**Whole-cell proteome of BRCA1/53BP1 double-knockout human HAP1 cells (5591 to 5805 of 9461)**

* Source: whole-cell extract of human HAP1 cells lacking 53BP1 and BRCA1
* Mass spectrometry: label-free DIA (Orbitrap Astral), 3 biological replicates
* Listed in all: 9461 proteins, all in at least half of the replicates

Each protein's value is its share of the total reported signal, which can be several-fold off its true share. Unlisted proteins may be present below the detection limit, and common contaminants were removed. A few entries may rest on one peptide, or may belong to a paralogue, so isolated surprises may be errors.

| Rank | Gene | Accession | Protein name | Share (ppm) |
| --- | --- | --- | --- | --- |
| 5591 | ACSF2 | Q96CM8 | Medium-chain acyl-CoA ligase ACSF2, mitochondrial | 7 |
| 5592 | RMND1 | Q9NWS8 | Required for meiotic nuclear division protein 1 homolog | 7 |
| 5593 | NCKIPSD | Q9NZQ3 | NCK-interacting protein with SH3 domain | 7 |
| 5594 | SEMA6A | Q9H2E6 | Semaphorin-6A | 7 |
| 5595 | UGCG | Q16739 | Ceramide glucosyltransferase | 7 |
| 5596 | ZNF346 | Q9UL40 | Zinc finger protein 346 | 7 |
| 5597 | KATNB1 | Q9BVA0 | Katanin p80 WD40 repeat-containing subunit B1 | 7 |
| 5598 | NFATC3 | Q12968 | Nuclear factor of activated T-cells, cytoplasmic 3 | 7 |
| 5599 | USE1 | Q9NZ43 | Vesicle transport protein USE1 | 7 |
| 5600 | CENPU | Q71F23 | Centromere protein U | 7 |
| 5601 | CELSR2 | Q9HCU4 | Cadherin EGF LAG seven-pass G-type receptor 2 | 6.9 |
| 5602 | FAM20B | O75063 | Glycosaminoglycan xylosylkinase | 6.9 |
| 5603 | PLD2 | O14939 | Phospholipase D2 | 6.9 |
| 5604 | BAZ2B | Q9UIF8 | Bromodomain adjacent to zinc finger domain protein 2B | 6.9 |
| 5605 | CDC26 | Q8NHZ8 | Anaphase-promoting complex subunit CDC26 | 6.9 |
| 5606 | GLUL | P15104 | Glutamine synthetase | 6.9 |
| 5607 | TMEM177 | Q53S58 | Transmembrane protein 177 | 6.9 |
| 5608 | WRAP73 | Q9P2S5 | WD repeat-containing protein WRAP73 | 6.9 |
| 5609 | RAP1GAP | P47736 | Rap1 GTPase-activating protein 1 | 6.9 |
| 5610 | TBC1D17 | Q9HA65 | TBC1 domain family member 17 | 6.9 |
| 5611 | ERCC2 | P18074 | General transcription and DNA repair factor IIH helicase subunit XPD | 6.9 |
| 5612 | KMT2C | Q8NEZ4 | Histone-lysine N-methyltransferase 2C | 6.9 |
| 5613 | NPRL3 | Q12980 | GATOR1 complex protein NPRL3 | 6.9 |
| 5614 | PNKD | Q8N490 | Probable thioesterase PNKD | 6.9 |
| 5615 | MTG1 | Q9BT17 | Mitochondrial ribosome-associated GTPase 1 | 6.9 |
| 5616 | RADX | Q6NSI4 | RPA-related protein RADX | 6.9 |
| 5617 | SH3KBP1 | Q96B97 | SH3 domain-containing kinase-binding protein 1 | 6.9 |
| 5618 | CLDN1 | O95832 | Claudin-1 | 6.9 |
| 5619 | TMEM259 | Q4ZIN3 | Membralin | 6.9 |
| 5620 | PSMB9 | P28065 | Proteasome subunit beta type-9 | 6.9 |
| 5621 | HELZ | P42694 | Probable helicase with zinc finger domain | 6.9 |
| 5622 | TSEN54 | Q7Z6J9 | tRNA-splicing endonuclease subunit Sen54 | 6.8 |
| 5623 | NRBP2 | Q9NSY0 | Nuclear receptor-binding protein 2 | 6.8 |
| 5624 | NDUFB8 | O95169 | NADH dehydrogenase [ubiquinone] 1 beta subcomplex subunit 8, mitochondrial | 6.8 |
| 5625 | CST3 | P01034 | Cystatin-C | 6.8 |
| 5626 | ZCCHC17 | Q9NP64 | Zinc finger CCHC domain-containing protein 17 | 6.8 |
| 5627 | HEATR6 | Q6AI08 | HEAT repeat-containing protein 6 | 6.8 |
| 5628 | CCDC97 | Q96F63 | Coiled-coil domain-containing protein 97 | 6.8 |
| 5629 | JTB | O76095 | Protein JTB | 6.8 |
| 5630 | APPBP2 | Q92624 | Amyloid protein-binding protein 2 | 6.8 |
| 5631 | PIAS2/PIAS3 | O75928 | E3 SUMO-protein ligase PIAS2 | 6.8 |
| 5632 | NANP | Q8TBE9 | N-acylneuraminate-9-phosphatase | 6.8 |
| 5633 | SNTA1 | Q13424 | Alpha-1-syntrophin | 6.8 |
| 5634 | TDRD7 | Q8NHU6 | Tudor domain-containing protein 7 | 6.8 |
| 5635 | FAM241B | Q96D05 | Protein FAM241B | 6.8 |
| 5636 | CDC6 | Q99741 | Cell division control protein 6 homolog | 6.8 |
| 5637 | TNFRSF10A | O00220 | Tumor necrosis factor receptor superfamily member 10A | 6.8 |
| 5638 | DAPK2 | Q9UIK4 | Death-associated protein kinase 2 | 6.8 |
| 5639 | CYREN | Q9BWK5 | Cell cycle regulator of non-homologous end joining | 6.8 |
| 5640 | NAA38 | Q9BRA0 | N-alpha-acetyltransferase 38, NatC auxiliary subunit | 6.8 |
| 5641 | RFX1/RFX3/RFX2 | P22670 | MHC class II regulatory factor RFX1 | 6.8 |
| 5642 | RPP25 | Q9BUL9 | Ribonuclease P protein subunit p25 | 6.8 |
| 5643 | AP1AR | Q63HQ0 | AP-1 complex-associated regulatory protein | 6.8 |
| 5644 | SLC19A1 | P41440 | Reduced folate transporter | 6.8 |
| 5645 | CENPA | P49450 | Histone H3-like centromeric protein A | 6.8 |
| 5646 | WDR54 | Q9H977 | WD repeat-containing protein 54 | 6.8 |
| 5647 | EMC9 | Q9Y3B6 | ER membrane protein complex subunit 9 | 6.7 |
| 5648 | MET/SRC/MST1R/… | P08581 | Hepatocyte growth factor receptor | 6.7 |
| 5649 | TCHP | Q9BT92 | Trichoplein keratin filament-binding protein | 6.7 |
| 5650 | CEPT1 | Q9Y6K0 | Choline/ethanolaminephosphotransferase 1 | 6.7 |
| 5651 | TRMT61B | Q9BVS5 | tRNA (adenine(58)-N(1))-methyltransferase, mitochondrial | 6.7 |
| 5652 | KLC4 | Q9NSK0 | Kinesin light chain 4 | 6.7 |
| 5653 | WDR59 | Q6PJI9 | GATOR2 complex protein WDR59 | 6.7 |
| 5654 | CKS2 | P33552 | Cyclin-dependent kinases regulatory subunit 2 | 6.7 |
| 5655 | ATP8A1 | Q9Y2Q0 | Phospholipid-transporting ATPase IA | 6.7 |
| 5656 | GLIPR2 | Q9H4G4 | Golgi-associated plant pathogenesis-related protein 1 | 6.7 |
| 5657 | HMBOX1 | Q6NT76 | Homeobox-containing protein 1 | 6.7 |
| 5658 | OPLAH | O14841 | 5-oxoprolinase | 6.7 |
| 5659 | PNISR | Q8TF01 | Arginine/serine-rich protein PNISR | 6.7 |
| 5660 | PCGF6 | Q9BYE7 | Polycomb group RING finger protein 6 | 6.7 |
| 5661 | TMEM223 | A0PJW6 | Transmembrane protein 223 | 6.7 |
| 5662 | R3HDM1 | Q15032 | R3H domain-containing protein 1 | 6.7 |
| 5663 | SLC7A11 | Q9UPY5 | Cystine/glutamate transporter | 6.7 |
| 5664 | GMPR | P36959 | GMP reductase 1 | 6.7 |
| 5665 | SLC1A4 | P43007 | Neutral amino acid transporter A | 6.7 |
| 5666 | GABPB1 | Q06547 | GA-binding protein subunit beta-1 | 6.7 |
| 5667 | RREB1 | Q92766 | Ras-responsive element-binding protein 1 | 6.7 |
| 5668 | POC5 | Q8NA72 | Centrosomal protein POC5 | 6.7 |
| 5669 | YPEL5 | P62699 | Protein yippee-like 5 | 6.7 |
| 5670 | VPS11 | Q9H270 | Vacuolar protein sorting-associated protein 11 homolog | 6.7 |
| 5671 | SLC1A3 | P43003 | Excitatory amino acid transporter 1 | 6.7 |
| 5672 | PHYH | O14832 | Phytanoyl-CoA dioxygenase, peroxisomal | 6.7 |
| 5673 | CEP76 | Q8TAP6 | Centrosomal protein of 76 kDa | 6.7 |
| 5674 | PANK3 | Q9H999 | Pantothenate kinase 3 | 6.7 |
| 5675 | EPG5 | Q9HCE0 | Ectopic P granules protein 5 homolog | 6.7 |
| 5676 | PNPLA2 | Q96AD5 | Patatin-like phospholipase domain-containing protein 2 | 6.7 |
| 5677 | TERF1 | P54274 | Telomeric repeat-binding factor 1 | 6.7 |
| 5678 | ITGB5 | P18084 | Integrin beta-5 | 6.6 |
| 5679 | ABCA3 | Q99758 | Phospholipid-transporting ATPase ABCA3 | 6.6 |
| 5680 | CEMIP2 | Q9UHN6 | Cell surface hyaluronidase CEMIP2 | 6.6 |
| 5681 | UNC93B1 | Q9H1C4 | Protein unc-93 homolog B1 | 6.6 |
| 5682 | ATP13A3 | Q9H7F0 | Polyamine-transporting ATPase 13A3 | 6.6 |
| 5683 | ACAD8 | Q9UKU7 | Isobutyryl-CoA dehydrogenase, mitochondrial | 6.6 |
| 5684 | TRIM58 | Q8NG06 | E3 ubiquitin-protein ligase TRIM58 | 6.6 |
| 5685 | RELL1 | Q8IUW5 | RELT-like protein 1 | 6.6 |
| 5686 | NARF/CIAO3 | Q9UHQ1 | Nuclear prelamin A recognition factor | 6.6 |
| 5687 | ZNF362/ZNF384 | Q5T0B9 | Zinc finger protein 362 | 6.6 |
| 5688 | XXYLT1 | Q8NBI6 | Xyloside xylosyltransferase 1 | 6.6 |
| 5689 | DPY19L1 | Q2PZI1 | Protein C-mannosyl-transferase DPY19L1 | 6.6 |
| 5690 | SPTY2D1 | Q68D10 | Protein SPT2 homolog | 6.6 |
| 5691 | KLHL25 | Q9H0H3 | Kelch-like protein 25 | 6.6 |
| 5692 | NFATC1 | O95644 | Nuclear factor of activated T-cells, cytoplasmic 1 | 6.6 |
| 5693 | AP5B1 | Q2VPB7 | AP-5 complex subunit beta-1 | 6.6 |
| 5694 | BRMS1 | Q9HCU9 | Breast cancer metastasis-suppressor 1 | 6.6 |
| 5695 | TIFA | Q96CG3 | TRAF-interacting protein with FHA domain-containing protein A | 6.6 |
| 5696 | NAGLU | P54802 | Alpha-N-acetylglucosaminidase | 6.6 |
| 5697 | NUFIP1 | Q9UHK0 | FMR1-interacting protein NUFIP1 | 6.6 |
| 5698 | DDX59 | Q5T1V6 | Probable ATP-dependent RNA helicase DDX59 | 6.6 |
| 5699 | EPHA2 | P29317 | Ephrin type-A receptor 2 | 6.6 |
| 5700 | WDR13 | Q9H1Z4 | WD repeat-containing protein 13 | 6.6 |
| 5701 | TUSC2 | O75896 | Tumor suppressor candidate 2 | 6.6 |
| 5702 | SEPTIN3 | Q9UH03 | Neuronal-specific septin-3 | 6.6 |
| 5703 | ANKRD40 | Q6AI12 | Ankyrin repeat domain-containing protein 40 | 6.6 |
| 5704 | ARHGAP11A/ARHGAP11B | Q6P4F7 | Rho GTPase-activating protein 11A | 6.6 |
| 5705 | SF3B5 | Q9BWJ5 | Splicing factor 3B subunit 5 | 6.6 |
| 5706 | EFR3A | Q14156 | Protein EFR3 homolog A | 6.6 |
| 5707 | TRPT1 | Q86TN4 | tRNA 2'-phosphotransferase 1 | 6.5 |
| 5708 | BRD8 | Q9H0E9 | Bromodomain-containing protein 8 | 6.5 |
| 5709 | KCTD10 | Q9H3F6 | BTB/POZ domain-containing adapter for CUL3-mediated RhoA degradation protein 3 | 6.5 |
| 5710 | SH3D19 | Q5HYK7 | SH3 domain-containing protein 19 | 6.5 |
| 5711 | CYBA | P13498 | Cytochrome b-245 light chain | 6.5 |
| 5712 | MTMR14 | Q8NCE2 | Phosphatidylinositol-3,5-bisphosphate 3-phosphatase MTMR14 | 6.5 |
| 5713 | GNAO1 | P09471 | Guanine nucleotide-binding protein G(o) subunit alpha | 6.5 |
| 5714 | ZNF195 | O14628 | Zinc finger protein 195 | 6.5 |
| 5715 | LIN54 | Q6MZP7 | Protein lin-54 homolog | 6.5 |
| 5716 | ZNF687 | Q8N1G0 | Zinc finger protein 687 | 6.5 |
| 5717 | MIER1 | Q8N108 | Mesoderm induction early response protein 1 | 6.5 |
| 5718 | MAP3K21 | Q5TCX8 | Mitogen-activated protein kinase kinase kinase 21 | 6.5 |
| 5719 | ANKS1A | Q92625 | Ankyrin repeat and SAM domain-containing protein 1A | 6.5 |
| 5720 | MTRF1L | Q9UGC7 | Peptide chain release factor 1-like, mitochondrial | 6.5 |
| 5721 | KIAA1217 | Q5T5P2 | Sickle tail protein homolog | 6.5 |
| 5722 | AP4B1 | Q9Y6B7 | AP-4 complex subunit beta-1 | 6.5 |
| 5723 | RBM47 | A0AV96 | RNA-binding protein 47 | 6.5 |
| 5724 | AKAP11 | Q9UKA4 | A-kinase anchor protein 11 | 6.5 |
| 5725 | MZT2A | Q6P582 | Mitotic-spindle organizing protein 2A | 6.5 |
| 5726 | INPP4A | Q96PE3 | Inositol polyphosphate-4-phosphatase type I A | 6.5 |
| 5727 | PIP5K1C/PIP5K1A/PIPSL | O60331 | Phosphatidylinositol 4-phosphate 5-kinase type-1 gamma | 6.5 |
| 5728 | CDK17/CDK16 | Q00537 | Cyclin-dependent kinase 17 | 6.5 |
| 5729 | SCD5 | Q86SK9 | Stearoyl-CoA desaturase 5 | 6.5 |
| 5730 | NAT1 | P18440 | Arylamine N-acetyltransferase 1 | 6.5 |
| 5731 | ETAA1 | Q9NY74 | Ewing's tumor-associated antigen 1 | 6.4 |
| 5732 | PCGF3 | Q3KNV8 | Polycomb group RING finger protein 3 | 6.4 |
| 5733 | PRKCA | P17252 | Protein kinase C alpha type | 6.4 |
| 5734 | ARID4B | Q4LE39 | AT-rich interactive domain-containing protein 4B | 6.4 |
| 5735 | OSTM1 | Q86WC4 | Osteopetrosis-associated transmembrane protein 1 | 6.4 |
| 5736 | SIRT6 | Q8N6T7 | NAD-dependent protein deacylase sirtuin-6 | 6.4 |
| 5737 | TACC1/TACC2 | O75410 | Transforming acidic coiled-coil-containing protein 1 | 6.4 |
| 5738 | EXTL2 | Q9UBQ6 | Exostosin-like 2 | 6.4 |
| 5739 | HPS3 | Q969F9 | BLOC-2 complex member HPS3 | 6.4 |
| 5740 | DHDDS | Q86SQ9 | Dehydrodolichyl diphosphate synthase complex subunit DHDDS | 6.4 |
| 5741 | NID1 | P14543 | Nidogen-1 | 6.4 |
| 5742 | F2RL1 | P55085 | Proteinase-activated receptor 2 | 6.4 |
| 5743 | MYO5B | Q9ULV0 | Unconventional myosin-Vb | 6.4 |
| 5744 | TLE5 | Q08117 | TLE family member 5 | 6.4 |
| 5745 | ACE | P12821 | Angiotensin-converting enzyme | 6.4 |
| 5746 | KDM4B | O94953 | Lysine-specific demethylase 4B | 6.4 |
| 5747 | AGTPBP1 | Q9UPW5 | Cytosolic carboxypeptidase 1 | 6.4 |
| 5748 | PPP1R13B | Q96KQ4 | Apoptosis-stimulating of p53 protein 1 | 6.4 |
| 5749 | DOCK11 | Q5JSL3 | Dedicator of cytokinesis protein 11 | 6.4 |
| 5750 | STK32C | Q86UX6 | Serine/threonine-protein kinase 32C | 6.4 |
| 5751 | ATG4A | Q8WYN0 | Cysteine protease ATG4A | 6.4 |
| 5752 | SERINC1 | Q9NRX5 | Serine incorporator 1 | 6.4 |
| 5753 | ZNF830 | Q96NB3 | Zinc finger protein 830 | 6.4 |
| 5754 | RPS6KB1 | P23443 | Ribosomal protein S6 kinase beta-1 | 6.3 |
| 5755 | CDK11A | Q9UQ88 | Cyclin-dependent kinase 11A | 6.3 |
| 5756 | SLC9A1 | P19634 | Sodium/hydrogen exchanger 1 | 6.3 |
| 5757 | BRCA1 | P38398 | Breast cancer type 1 susceptibility protein | 6.3 |
| 5758 | SPG7 | Q9UQ90 | Mitochondrial inner membrane m-AAA protease component paraplegin | 6.3 |
| 5759 | SGCB | Q16585 | Beta-sarcoglycan | 6.3 |
| 5760 | DCUN1D4 | Q92564 | DCN1-like protein 4 | 6.3 |
| 5761 | VPS37A | Q8NEZ2 | Vacuolar protein sorting-associated protein 37A | 6.3 |
| 5762 | AR | P10275 | Androgen receptor | 6.3 |
| 5763 | PEX12 | O00623 | Peroxisome assembly protein 12 | 6.3 |
| 5764 | MT-CO1 | P00395 | Cytochrome c oxidase subunit 1 | 6.3 |
| 5765 | KDM6A/UTY | O15550 | Lysine-specific demethylase 6A | 6.3 |
| 5766 | GULP1 | Q9UBP9 | PTB domain-containing engulfment adapter protein 1 | 6.3 |
| 5767 | IMPACT | Q9P2X3 | Protein IMPACT | 6.3 |
| 5768 | TAOK2 | Q9UL54 | Serine/threonine-protein kinase TAO2 | 6.3 |
| 5769 | RCAN3 | Q9UKA8 | Calcipressin-3 | 6.3 |
| 5770 | HOOK2 | Q96ED9 | Protein Hook homolog 2 | 6.3 |
| 5771 | NFKBIB | Q15653 | NF-kappa-B inhibitor beta | 6.3 |
| 5772 | PDE8A | O60658 | High affinity cAMP-specific and IBMX-insensitive 3',5'-cyclic phosphodiesterase 8A | 6.3 |
| 5773 | TRIM36 | Q9NQ86 | E3 ubiquitin-protein ligase TRIM36 | 6.3 |
| 5774 | SMG1 | Q96Q15 | Serine/threonine-protein kinase SMG1 | 6.3 |
| 5775 | MT1F/MT1B/MT1L | P04733 | Metallothionein-1F | 6.3 |
| 5776 | WDR47 | O94967 | WD repeat-containing protein 47 | 6.3 |
| 5777 | KCTD15 | Q96SI1 | BTB/POZ domain-containing protein KCTD15 | 6.3 |
| 5778 | ST7 | Q9NRC1 | Suppressor of tumorigenicity 7 protein | 6.3 |
| 5779 | DNAJB12 | Q9NXW2 | DnaJ homolog subfamily B member 12 | 6.3 |
| 5780 | CHCHD4 | Q8N4Q1 | Mitochondrial intermembrane space import and assembly protein 40 | 6.3 |
| 5781 | LRRN1 | Q6UXK5 | Leucine-rich repeat neuronal protein 1 | 6.3 |
| 5782 | GDPD1 | Q8N9F7 | Lysophospholipase D GDPD1 | 6.3 |
| 5783 | SEC11C | Q9BY50 | Signal peptidase complex catalytic subunit SEC11C | 6.3 |
| 5784 | MAP4K3 | Q8IVH8 | Mitogen-activated protein kinase kinase kinase kinase 3 | 6.2 |
| 5785 | ZFYVE16 | Q7Z3T8 | Zinc finger FYVE domain-containing protein 16 | 6.2 |
| 5786 | HOXA13/HOXC13 | P31271 | Homeobox protein Hox-A13 | 6.2 |
| 5787 | TMEM201 | Q5SNT2 | Transmembrane protein 201 | 6.2 |
| 5788 | JARID2 | Q92833 | Protein Jumonji | 6.2 |
| 5789 | SNX29 | Q8TEQ0 | Sorting nexin-29 | 6.2 |
| 5790 | TTC7A | Q9ULT0 | Tetratricopeptide repeat protein 7A | 6.2 |
| 5791 | RBM4B | Q9BQ04 | RNA-binding protein 4B | 6.2 |
| 5792 | BAP1 | Q92560 | Ubiquitin carboxyl-terminal hydrolase BAP1 | 6.2 |
| 5793 | ABCB8 | Q9NUT2 | Mitochondrial potassium channel ATP-binding subunit | 6.2 |
| 5794 | RP9 | Q8TA86 | Retinitis pigmentosa 9 protein | 6.2 |
| 5795 | PIP5K1A/PIPSL | Q99755 | Phosphatidylinositol 4-phosphate 5-kinase type-1 alpha | 6.2 |
| 5796 | CERS5 | Q8N5B7 | Ceramide synthase 5 | 6.2 |
| 5797 | ITGA5 | P08648 | Integrin alpha-5 | 6.2 |
| 5798 | ZFAND1 | Q8TCF1 | AN1-type zinc finger protein 1 | 6.2 |
| 5799 | TXNIP | Q9H3M7 | Thioredoxin-interacting protein | 6.2 |
| 5800 | DCAF6 | Q58WW2 | DDB1- and CUL4-associated factor 6 | 6.2 |
| 5801 | ALG13 | Q9NP73 | UDP-N-acetylglucosamine transferase subunit ALG13 | 6.2 |
| 5802 | ARSB | P15848 | Arylsulfatase B | 6.2 |
| 5803 | EPS8 | Q12929 | Epidermal growth factor receptor kinase substrate 8 | 6.2 |
| 5804 | DZIP3 | Q86Y13 | E3 ubiquitin-protein ligase DZIP3 | 6.2 |
| 5805 | BANP | Q8N9N5 | Protein BANP | 6.2 |